Title: ube2kb Ubiquitin-conjugating enzyme E2 K in Danio rerio [Q5PR60]

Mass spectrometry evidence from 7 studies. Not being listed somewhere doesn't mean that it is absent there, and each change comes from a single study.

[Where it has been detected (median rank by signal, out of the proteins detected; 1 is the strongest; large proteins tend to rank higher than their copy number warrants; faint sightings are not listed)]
- embryo | no. 1000 of 2700 (2 studies, 960 to 1100)
- sperm | no. 1800 of 4700 (1 study)
- larval trunk | no. 2400 of 5700 (1 study)
- PAC2 cells | no. 2600 of 6400 (1 study)
- ventricle | no. 2400 of 5000 (1 study)
- atrium | no. 2700 of 5300 (1 study)
- liver | no. 2800 of 5200 (1 study)